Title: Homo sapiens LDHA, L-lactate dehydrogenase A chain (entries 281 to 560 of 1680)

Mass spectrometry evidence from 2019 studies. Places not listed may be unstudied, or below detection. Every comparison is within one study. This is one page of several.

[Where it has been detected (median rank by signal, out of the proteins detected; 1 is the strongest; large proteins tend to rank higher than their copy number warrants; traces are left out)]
PL-21 cells | #42 of 5700 (1 study)
TT cells | #50 of 8100 (1 study)
SK-OV-3 cells | #32 of 3400 (6 studies, 3 to 300)
HEK293 cells | #40 of 5200 (53 studies, middle half 29 to 56)
cardiac microtissue | #32 of 3300 (1 study)
SW1990 cells | #47 of 7000 (1 study)
BJ-5ta cells | #45 of 6400 (1 study)
KBM-7 cells | #49 of 7500 (1 study)
AGS cells | #41 of 5300 (3 studies, 27 to 49)
brainstem | #36 of 4000 (1 study)
Mono-Mac-6 cells | #44 of 6000 (1 study)
IMR-32 cells | #32 of 3200 (1 study)
SaOS-2 cells | #42 of 5400 (2 studies, 19 to 65)
MDA-MB-468 cells | #45 of 6200 (4 studies, 38 to 85)
OV81.2 cells | #49 of 7200 (1 study)
intrahepatic cholangiocarcinoma cell lines | #30 of 2700 (1 study)
H460 cells | #40 of 4800 (2 studies, 27 to 54)
KURAMOCHI cells | #42 of 5100 (1 study)
cortical plate | #30 of 2600 (1 study)
umbilical vein endothelial cells | #38 of 4100 (6 studies, 26 to 71)
NBL-S cells | #37 of 3900 (1 study)
SNU-475 cells | #19 of 1000 (1 study)
C-33 A cells | #22 of 1400 (1 study)
CD34+ hematopoietic stem/progenitor cells | #50 of 7000 (1 study)
AML blasts | #46 of 5800 (2 studies, 15 to 76)
brain microvascular endothelial cells | #42 of 4900 (5 studies, 32 to 62)
BT40 cells | #41 of 4600 (1 study)
SW48 cells | #35 of 3400 (1 study)
HFF-1 cells (Homo sapiens with Human betaherpesvirus 5) | #43 of 5100 (1 study)
head and neck squamous cell carcinoma tumor | #58 of 9200 (1 study)
A431 cells | #48 of 6200 (4 studies, 21 to 71)
temporal cortex | #42 of 4800 (2 studies, 30 to 54)
OKF6/TERT1 cells | #39 of 4100 (1 study)
coronary artery endothelial cells | #38 of 3900 (4 studies, 21 to 160)
Caco-2 cells (Homo sapiens with Severe acute respiratory syndrome coronavirus 2) | #44 of 5100 (4 studies, 32 to 110)
cytotrophoblast progenitor cells | #33 of 2900 (1 study)
urothelial cells | #53 of 7500 (1 study)
paraganglioma | #36 of 3500 (1 study)
pancreatic cancer cells | #49 of 6300 (3 studies, 37 to 82)
iPSC-derived retinal pigment epithelium | #54 of 7600 (1 study)
LNCaP cells | #44 of 5000 (8 studies, middle half 36 to 130)
HFFF-TERT fibroblasts | #52 of 6900 (2 studies, 32 to 72)
UT-7 cells | #48 of 5900 (1 study)
CuFi-5 cells | #38 of 3700 (1 study)
hematopoietic stem cells | #37 of 3500 (1 study)
JHOC-5 cells | #52 of 6900 (2 studies, 10 to 95)
urothelial cells (Homo sapiens with BK polyomavirus) | #55 of 7500 (1 study)
vertebra | #48 of 5700 (1 study)
HepaRG cells | #30 of 2200 (3 studies, 16 to 31)
primary hepatocytes | #45 of 4900 (3 studies, 36 to 60)
luminal progenitor cells | #50 of 5800 (1 study)
HEK293T cells | #44 of 4500 (49 studies, middle half 31 to 94)
B-ALL cells | #28 of 1800 (1 study)
MRC-5 cells | #39 of 3500 (3 studies, 22 to 75)
endothelial colony forming cells | #60 of 8300 (1 study)
cancer-associated fibroblasts | #54 of 6700 (2 studies, 26 to 82)
RD cells | #58 of 7700 (2 studies, 42 to 74)
SiHa cells | #25 of 1400 (1 study)
pancreatic ductal adenocarcinoma xenograft (Homo sapiens with Mus musculus) | #35 of 2800 (1 study)
Caki-1 cells | #28 of 1700 (2 studies, 18 to 37)
A549 cells (Homo sapiens with Human adenovirus C serotype 5) | #50 of 5600 (1 study)
alveolar type 2 epithelial cells | #34 of 2600 (1 study)
Expi293F cells | #39 of 3400 (1 study)
lentoid bodies | #63 of 8700 (1 study)
C1R cells | #32 of 2200 (1 study)
SeAx cells | #40 of 3500 (1 study)
OMM2.3 cells | #39 of 3300 (1 study)
fibroblasts | #52 of 5700 (6 studies, 8 to 130)
DAOY cells | #52 of 5900 (2 studies, 43 to 62)
SCC13 cells | #45 of 4400 (1 study)
PL45 cells | #34 of 2500 (1 study)
ERα-CALUX cells | #47 of 4700 (1 study)
D283 Med cells | #67 of 9600 (1 study)
hESC-derived organoids | #58 of 7200 (1 study)
SGBS preadipocytes | #35 of 2600 (1 study)
NLF cells | #41 of 3600 (1 study)
22Rv1 cells | #49 of 5100 (9 studies, middle half 41 to 58)
MO3.13 cells | #34 of 2400 (2 studies, 13 to 55)
Huh1 cells | #53 of 5900 (2 studies, 43 to 63)
BEAS-2B cells | #35 of 2500 (3 studies, 18 to 36)
U2OS cells | #48 of 4800 (20 studies, middle half 22 to 61)
UM-UC-3 cells | #45 of 4100 (2 studies, 18 to 72)
trophoblast stem cells | #50 of 5200 (2 studies, 37 to 64)
HCCLM3 cells | #54 of 5800 (1 study)
lymphoblastoid cells | #42 of 3600 (2 studies, 30 to 55)
2102Ep cells | #40 of 3200 (1 study)
MM.1S cells | #52 of 5400 (7 studies, 11 to 130)
endometrial organoids | #23 of 1100 (1 study)
293T cells | #52 of 5400 (2 studies, 27 to 77)
trophectoderm stem cells | #39 of 3000 (1 study)
Panc 10.05 cells | #53 of 5500 (1 study)
LX-2 cells | #62 of 7300 (2 studies, 41 to 82)
testicular peritubular cells | #36 of 2600 (2 studies, 15 to 58)
SNU-387 cells | #58 of 6300 (2 studies, 31 to 84)
H9 embryonic stem cells | #49 of 4600 (1 study)
tumor interstitial fluid | #27 of 1400 (2 studies, 22 to 32)
LNCaP AI cells | #60 of 6700 (1 study)
CD4+CCR6+ T cells | #52 of 5000 (1 study)
liver sinusoidal endothelial cells | #61 of 6800 (1 study)
perirhinal cortex | #52 of 4900 (1 study)
bone marrow mesenchymal stem cells | #47 of 4000 (3 studies, 18 to 51)
bladder cancer cell lines | #52 of 4900 (1 study)
osteosarcoma cells | #63 of 7100 (1 study)
HaCaT cells | #36 of 2300 (10 studies, middle half 29 to 48)
lung tumor | #52 of 4700 (5 studies, 32 to 65)
92-1 cells | #41 of 2900 (1 study)
adipose-derived stem cells | #42 of 3100 (1 study)
HPNE cells | #39 of 2600 (2 studies, 17 to 61)
GP2d cells | #60 of 6200 (1 study)
HSMM-C3 cells | #49 of 4100 (1 study)
foreskin fibroblasts | #42 of 3000 (3 studies, 34 to 140)
thymus | #43 of 3100 (1 study)
epidermis of skin equivalent | #47 of 3700 (1 study)
KM12C cells | #64 of 6800 (1 study)
gastric tumor tissue immune cells | #32 of 1600 (1 study)
gastric cancer cell lines | #69 of 7500 (1 study)
colorectal cancer organoids | #54 of 4600 (4 studies, 18 to 61)
293T cells (Homo sapiens with Severe acute respiratory syndrome coronavirus 2) | #70 of 7600 (1 study)
aortic endothelial cells | #63 of 6100 (2 studies, 30 to 96)
THP-1 cells | #54 of 4400 (20 studies, middle half 24 to 77)
cervical squamous cell carcinoma cells | #65 of 6300 (1 study)
SNU-C5 cells (Homo sapiens with Escherichia coli) | #78 of 9100 (1 study)
HL-60 cells | #51 of 3800 (5 studies, 14 to 140)
HFFF-TERT fibroblasts (Homo sapiens with human cytomegalovirus) | #63 of 5800 (1 study)
melanoma | #71 of 7300 (3 studies, 13 to 76)
pericytes (Homo sapiens with Human immunodeficiency virus 1 with Severe acute respiratory syndrome coronavirus 2) | #67 of 6500 (1 study)
ABC-1 cells | #48 of 3300 (1 study)
dermal interstitial fluid | #30 of 1300 (1 study)
rectal cancer | #53 of 4000 (1 study)
chronic lymphocytic leukemia cells | #52 of 3800 (3 studies, 52 to 90)
osteoblasts | #71 of 7100 (1 study)
QBI-293 cells | #71 of 7000 (1 study)
Tig120 fibroblasts | #50 of 3500 (1 study)
HLE-B3 cells | #58 of 4600 (1 study)
Calu-3 cells | #74 of 7400 (2 studies, 22 to 120)
Huh7 cells | #69 of 6500 (14 studies, middle half 54 to 110)
A549-hACE2 cells (Homo sapiens with Severe acute respiratory syndrome coronavirus 2) | #70 of 6700 (1 study)
A549-hACE2 cells | #70 of 6700 (1 study)
MD55A3 cells | #75 of 7700 (1 study)
CD34+ bone marrow cells | #55 of 4100 (1 study)
iPSC-derived myoblasts | #65 of 5700 (1 study)
pluripotent stem cells | #65 of 5600 (1 study)
skin tumor | #52 of 3500 (2 studies, 50 to 53)
Merkel cell carcinoma xenograft tumor (Homo sapiens with Mus musculus) | #90 of 11000 (1 study)
bile | #40 of 2000 (2 studies, 21 to 58)
pelvis bone marrow | #65 of 5500 (1 study)
BxPC-3 cells | #47 of 2800 (4 studies, 47 to 82)
dermal lymphatic endothelial cells | #60 of 4600 (1 study)
HaCaT cells (Homo sapiens with Human alphaherpesvirus 1) | #67 of 5800 (1 study)
iPSC-derived macrophages | #60 of 4500 (4 studies, 54 to 79)
H1299 cells | #76 of 7300 (3 studies, 57 to 76)
peripheral blood leukocytes | #57 of 4100 (1 study)
HEK293T cells (Homo sapiens with Severe acute respiratory syndrome coronavirus 2) | #65 of 5200 (1 study)
pancreatic tumor | #82 of 8200 (2 studies, 40 to 120)
skeletal muscle myotubes | #53 of 3400 (2 studies, 18 to 88)
NUGC cells | #43 of 2200 (1 study)
gastric tumor tissue | #35 of 1500 (1 study)
Capan-2 cells | #55 of 3700 (2 studies, 49 to 61)
MCF7 cells | #58 of 4100 (38 studies, middle half 41 to 100)
WI-38 cells | #46 of 2500 (1 study)
cartilage | #23 of 620 (1 study)
stratum corneum | #55 of 3500 (1 study)
CD3+ T cells | #52 of 3100 (1 study)
HCC38 cells | #29 of 960 (1 study)
hepatocyte spheroids | #53 of 3200 (3 studies, 52 to 78)
gastric tumor stroma | #37 of 1500 (1 study)
skull bone marrow | #62 of 4300 (1 study)
VCaP cells | #74 of 6300 (2 studies, 64 to 85)
SNU-C5 cells | #84 of 8000 (1 study)
HFE145 cells | #46 of 2400 (1 study)
HK-2 cells (Homo sapiens with Severe acute respiratory syndrome coronavirus 2) | #62 of 4300 (1 study)
cultured adipocytes | #73 of 6000 (1 study)
mammary xenograft tumor (Homo sapiens with Mus musculus) | #85 of 8100 (1 study)
MSTO-211H spheroids | #18 of 360 (1 study)
KCNR cells | #89 of 8700 (1 study)
proximal tubular epithelial cells | #76 of 6400 (1 study)
BT-474 cells | #73 of 5800 (4 studies, 39 to 220)
peripheral blood mononuclear cells | #74 of 5900 (5 studies, 57 to 180)
PNT1A cells | #70 of 5300 (1 study)
neutrophils | #52 of 2900 (5 studies, 29 to 390)
blood neutrophils | #57 of 3500 (10 studies, middle half 48 to 110)
glioblastoma | #57 of 3400 (8 studies, middle half 42 to 100)
monocytes (Homo sapiens with Zika virus) | #52 of 2800 (1 study)
MRC-5 cells (Homo sapiens with Simian adenovirus Y25 with Severe acute respiratory syndrome coronavirus 2) | #75 of 5900 (1 study)
KKU-100 cells | #11 of 130 (1 study)
skeletal muscle | #45 of 2100 (17 studies, middle half 37 to 57)
SUIT-2.028 cells | #41 of 1700 (1 study)
U-937 cells | #69 of 4900 (7 studies, 21 to 120)
low-grade serous ovarian carcinoma cell lines | #73 of 5500 (1 study)
H1688 cells | #46 of 2200 (1 study)
OE33 cells | #67 of 4600 (2 studies, 27 to 110)
soleus muscle | #68 of 4700 (2 studies, 41 to 95)
lens | #30 of 880 (2 studies, 25 to 34)
CD8+ T cells | #48 of 2400 (4 studies, 6 to 64)
NCH82 cells | #51 of 2600 (1 study)
KM12SM cells | #82 of 6700 (1 study)
conventional CD4+ T cells | #55 of 3000 (1 study)
type 2 skeletal muscle fibers | #44 of 1900 (1 study)
thyroid gland | #64 of 4000 (3 studies, 59 to 70)
THP-1 macrophages (Homo sapiens with Vaccinia virus) | #87 of 7200 (1 study)
regulatory T cells | #57 of 3100 (1 study)
ileum | #61 of 3500 (1 study)
MAST109 cells | #96 of 8700 (1 study)
visceral adipose tissue | #49 of 2300 (3 studies, 45 to 68)
epidermal keratinocytes | #56 of 2900 (3 studies, 26 to 190)
THP-1 macrophages | #59 of 3200 (11 studies, middle half 46 to 80)
fibroblasts (Homo sapiens with human cytomegalovirus) | #85 of 6600 (1 study)
intervertebral disc | #39 of 1400 (1 study)
SEM cells | #95 of 8100 (1 study)
infrarenal aorta | #51 of 2300 (1 study)
skeletal muscle fibers | #49 of 2200 (7 studies, 29 to 140)
adipocytes | #64 of 3700 (2 studies, 36 to 93)
CHME3 cells | #65 of 3800 (1 study)
AML cells | #81 of 5800 (4 studies, 8 to 210)
mesangial cells | #88 of 6800 (1 study)
cerebral cortex | #72 of 4600 (6 studies, 31 to 180)
mature monocyte-derived dendritic cells | #66 of 3800 (1 study)
terminal ileum | #42 of 1500 (1 study)
olfactory bulb | #60 of 3000 (2 studies, 51 to 68)
RKO cells | #81 of 5600 (8 studies, middle half 38 to 170)
SK-MEL-147 cells | #97 of 8000 (1 study)
iPSC-derived cardiac cells | #90 of 6800 (1 study)
pancreatic cancer cell lines | #65 of 3500 (1 study)
liver | #75 of 4700 (21 studies, middle half 46 to 100)
intestinal organoids | #38 of 1200 (2 studies, 22 to 54)
KM12L4a cells | #83 of 5600 (1 study)
pancreatic ductal adenocarcinoma cells | #42 of 1400 (1 study)
amygdala | #46 of 1700 (1 study)
aortic valve | #69 of 3800 (1 study)
Huh-7 Lunet cells | #58 of 2700 (1 study)
Huh7 cells (Homo sapiens with SARS coronavirus) | #90 of 6500 (1 study)
pericytes (Homo sapiens with Severe acute respiratory syndrome coronavirus 2) | #91 of 6500 (1 study)
mature monocyte-derived dendritic cells (Homo sapiens with human herpesvirus 2) | #70 of 3800 (1 study)
pancreatic stellate cells | #58 of 2600 (2 studies, 13 to 100)
Mast97 cells | #110 of 8700 (1 study)
menstrual blood-derived mesenchymal stem cells | #41 of 1300 (1 study)
DKFZ-BT66 cells | #87 of 5700 (1 study)
SU.86.86 cells | #100 of 7900 (1 study)
HEL cells | #87 of 5500 (1 study)
RPMI-8226 cells | #82 of 4900 (3 studies, 44 to 200)
cerebellum | #72 of 3700 (5 studies, 27 to 100)
peripheral blood leukemia cells | #89 of 5600 (3 studies, 71 to 98)
dermal microvascular endothelial cells | #97 of 6700 (2 studies, 9 to 180)
mature monocyte-derived dendritic cells (Homo sapiens with human herpesvirus 1) | #73 of 3800 (1 study)
OCI cells | #64 of 2900 (1 study)
T47D cells | #78 of 4300 (8 studies, middle half 38 to 160)
mesenchymal stem cells | #83 of 4800 (4 studies, 24 to 170)
BeWo b30 cells | #76 of 4000 (1 study)
NB1 cells | #110 of 8300 (2 studies, 24 to 200)
HPAC cells | #78 of 4300 (2 studies, 41 to 120)
MEL202 R625G-DEG cells | #110 of 7900 (1 study)
MOLT-4 cells | #91 of 5600 (2 studies, 11 to 170)
ovarian carcinoma | #81 of 4400 (1 study)
1BR3-hTERT cells | #100 of 7400 (1 study)
thoracic aorta | #100 of 6800 (1 study)
bone marrow | #76 of 3800 (2 studies, 39 to 110)
frontal cortex | #74 of 3500 (6 studies, 13 to 170)
monocytes | #67 of 2900 (4 studies, 43 to 140)
bone marrow leukemic blasts | #58 of 2200 (1 study)
HSC-6 cells | #71 of 3200 (1 study)
subcutaneous adipose tissue | #70 of 3100 (4 studies, 40 to 110)
medulloblastoma tumor | #110 of 8300 (1 study)
induced neurons | #96 of 5900 (5 studies, 67 to 590)
transplanted colon organoids | #86 of 4700 (1 study)
HFF cells infected with parasites (Toxoplasma gondii with Homo sapiens) | #80 of 4000 (1 study)
UPMD2 cells | #71 of 3200 (1 study)
THP-1 cells (Homo sapiens with Mycobacterium marinum) | #70 of 3100 (1 study)
retinal pigment epithelium | #110 of 7100 (1 study)
MDA-MB-436 cells | #52 of 1600 (1 study)
metastatic tumor | #59 of 2100 (1 study)
LM2 cells | #110 of 7400 (1 study)
dorsolateral prefrontal cortex | #70 of 2800 (1 study)
brain | #90 of 4700 (5 studies, 57 to 250)
middle temporal gyrus | #75 of 3200 (1 study)
oral squamous cell carcinoma | #89 of 4600 (1 study)
HGEK-16 gingival keratinocytes (Homo sapiens with Aggregatibacter aphrophilus with Aggregatibacter actinomycetemcomitans) | #76 of 3300 (1 study)
liver microtissues | #48 of 1300 (1 study)
GSC456 glioblastoma stem cells | #110 of 7000 (1 study)
peripheral blood AML blasts | #99 of 5500 (1 study)
monocyte-derived mature dendritic cells | #83 of 3900 (1 study)